Title: Macaca mulatta NECTIN1 – Nectin-1

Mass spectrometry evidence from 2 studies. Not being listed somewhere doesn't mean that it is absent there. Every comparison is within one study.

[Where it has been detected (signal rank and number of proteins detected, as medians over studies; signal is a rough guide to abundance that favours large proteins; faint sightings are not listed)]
- superior temporal gyrus | #1100 of 6000 (1 study)
- supramarginal gyrus | #1200 of 6200 (1 study)
- cerebrospinal fluid | #510 of 750 (1 study)
- skin of back | #1300 of 5300 (1 study)
- frontal pole | #1500 of 6000 (1 study)
- hippocampus | #1900 of 5800 (1 study)
- hypothalamus | #2900 of 6100 (1 study)
- lung | #3000 of 6200 (1 study)
- pancreas | #3300 of 5300 (1 study)
- pituitary gland | #4100 of 7200 (1 study)

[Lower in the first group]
- elderly (23-27 years) vs juvenile (3 years), in frontal pole of the brain of female rhesus macaques: 2.3x (n=4)
- elderly (23-27 years) vs juvenile (3 years), in superior temporal gyrus of the brain of female rhesus macaques: 2.3x (n=4)
- elderly (23-27 years) vs juvenile (3 years), in supramarginal gyrus of the brain of female rhesus macaques: 3.2x (n=4)